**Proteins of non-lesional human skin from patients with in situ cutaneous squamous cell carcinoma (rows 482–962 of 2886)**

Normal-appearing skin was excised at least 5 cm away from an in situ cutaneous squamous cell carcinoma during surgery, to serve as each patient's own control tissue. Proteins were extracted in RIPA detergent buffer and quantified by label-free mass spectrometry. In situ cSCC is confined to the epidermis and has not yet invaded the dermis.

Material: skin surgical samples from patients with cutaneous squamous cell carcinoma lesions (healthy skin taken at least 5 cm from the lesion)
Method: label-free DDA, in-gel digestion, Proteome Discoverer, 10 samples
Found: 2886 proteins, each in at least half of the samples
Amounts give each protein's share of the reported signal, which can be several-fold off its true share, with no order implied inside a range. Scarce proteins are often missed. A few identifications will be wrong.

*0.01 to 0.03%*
A0A096LPI6, Utp12 domain-containing protein
ABHD14B
ACAD9
ACOT1
ACSS2
AHSG
AK2
AK3
ALDH3A1
ALDH3A2
ALDH6A1
ANP32B
ANXA3
ARF4
ARG1
ARHGAP1
ARHGDIB
ARL6IP5
ARPC3
ASPH
ATP1B1
ATP1B3
ATP2A2
ATP5PB
ATP6V1A
BCAP31
C1QC
C4BPA
C5
CALML5
CAPZA1
CAPZA2
CCT5
CD109
CD44
CD59
CDC37
CDC42
CDH1
CKMT1A
CMPK1
CNN1
COASY
COL17A1
COL6A6
COPB1
COPB2
COPG1
CORO1A
COX5B
CPA4
CPNE3
CRYAB
CRYZ
CST6
CTNNA1
CTNND1
CTSB
CYB5R1
CYCS
DDOST
DDX1
DDX17
DHCR24
DLD
DSC1
DSG3
DSTN
ECH1
ECHS1
EEA1
EIF3A
EIF3C
EIF3E
EIF4G1
ELANE
EMILIN1
EPRS1
ESD
ETFB
EVPL
F2
FABP4
FKBP1A
FLNC
FUBP3
GARS1
GLO1
GNAI2
GNAS
GNB2
GPNMB
GRHPR
GSS
GSTK1
GSTM3
H2AC20
H3-7
HEXB
HIBCH
HK2
HNRNPAB
HNRNPD
HNRNPR
HSD17B10
HSD17B4
IARS1
IGHG2
IGHG3
IGKV1D-33
IMPDH2
IQGAP2
ITIH1
ITIH4
IVL
KCTD12
KHSRP
KRT18
KRT75
KRT85
KTN1
LAMB2
LAMC1
LAMP1
LRP1
MACF1
MAOA
ME1
METTL7A
MIX23
MT-CO2
MYH10
MYLK
MYO1D
NACA
NAGK
NAPA
NARS1
NDRG1
NDRG2
NDUFA9
NDUFS1
NDUFS2
NFIB
NIBAN2
NME1-NME2
NNT
NSFL1C
OTUB1
PCNA
PCYOX1
PDCD4
PDHA1
PEPD
PFKL
PGAM5
PGLS
PGRMC1
PGRMC2
PLA2G2A
PLG
PML
PNP
PPA1
PRDX4
PSMA4
PSMB1
PSMB4
PSMB6
PSMC1
PSMC3
PSMC4
PSMD13
PSMD3
PSMD6
PSME2
PTBP1
PYGL
QARS1
RAB2A
RAC1
RAD23B
RARS1
RBM3
RBMX
RNPEP
RPL10
RPL13A
RPL14
RPL15
RPL22
RPL23
RPL26
RPL27A
RPL30
RPS11
RPS12
RPS14
RPS19
RPS5
RPS6
RPS7
RSU1
RUVBL1
RUVBL2
S100A4
SARS1
SCP2
SDHA
SEC22B
SEC31A
SEPTIN11
SEPTIN7
SERPINB12
SERPINB6
SERPINH1
SET
SF3B3
SFXN3
SLC12A2
SLC25A1
SMARCC1
SNRPD2
SORD
SPTA1
SPTB
SPTBN2
SRSF1
SSB
SSBP1
STAT1
STAT3
SUCLG1
SYNCRIP
SYNM
TARDBP
TCHH
TECR
THBS1
TLN2
TMED10
TMEM33
TMEM43
TPM1
TPR
TPT1
TRIM28
TSN
TTLL12
TXNDC5
UBE2N
UQCRFS1
USO1
USP5
VARS1
VDAC3
VWF
WARS1
XPO1
YWHAH

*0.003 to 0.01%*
A0A3B3ITX4, Uncharacterized protein
AACS
AARS1
ACAT2
ACTG1
ADD1
AEBP1
AGPAT3
AGT
AK1
AKR1B1
AKR7A2
ALDH1B1
ANG
ANK1
ANP32A
AOX1
AP1B1
APEH
APEX1
API5
AQP5
ARCN1
ARF3
ARF5
ARPC1A
ARPC5
ASS1
ATL3
ATP5MF
ATP6V1B2
B2M
BDH2
BLVRA
BZW1
C1QBP
CALD1
CAPZB
CAST
CAVIN3
CCAR2
CD36
CES1
CFD
CLEC3B
CLIC4
COL15A1
COL3A1
CORO1B
COTL1
COX6C
CRAT
CTNNB1
CTSC
CYC1
CYRIB
DCTN1
DCTN2
DCXR
DDT
DDX3X
DDX5
DHCR7
DHFR
DHX15
DLAT
DPP3
DYNC1LI1
ECI1
EHD1
EHD4
EIF2S1
EIF2S3
EIF3B
EIF3I
EIF4G2
EIF6
ELAVL1
EML2
ERP29
ERP44
ETF1
ETFA
FABP7
FABP9
FARSB
FBL
FDFT1
FLG2
FLNA
FMOD
GCN1
GDI1
GFUS
GGT5
GNB1
GPX1
H1-0
H1-5
H3BNC9, 40S ribosomal protein S17
HARS1
HDGF
HDLBP
HNRNPF
HNRNPK
HRG
HSD17B12
HSPA2
HUWE1
HYOU1
IGKV3-20
IGKV3D-11
ILK
ITGB4
KARS1
KIF5B
KLK10
KRT3
KRT71
KRT80
LAMP2
LARS1
LGALS3BP
LMAN1
LMAN2
LRRC47
MAP4
MAPK1
MATR3
MCAM
MYADM
MYDGF
MYH14
MYL12B
NAPRT
NBAS
NCKAP1
NDUFA4
NDUFV1
NDUFV2
NID2
NONO
NOP56
NUDT1
NUTF2
OLFML1
ORM2
OXCT1
PAICS
PALLD
PARP1
PCBP2
PDLIM1
PGM5
PLIN5
PODN
PPA2
PPP1CA
PPP2CA
PRKAR2A
PRMT1
PRPF8
PSAP
PSAT1
PSMB2
PSMB5
PSMC5
PSMC6
PSMD1
PSMD12
PTGES3
PURA
PYCARD
RAB10
RALY
RO60
RPA1
RPL17
RPL18A
RPL31
RPL35A
RPS10
RPS23
RPS28
S100A11
SAR1A
SCARB2
SEC61A1
SEPTIN8
SERPIND1
SHMT2
SKIC3
SLC25A6
SNRNP200
SNRPB
SNRPD1
SNRPD3
SPCS2
SRI
STT3A
SUCLA2
SUMO2
SYNGR2
TACSTD2
THY1
TMED9
TPM2
TPP1
TSPO
TUBB2A
TUBB6
TXNL1
UBA2
UBE2V1
UGDH
UGGT1
USP14
VPS26A
VPS29
XPNPEP1
YARS1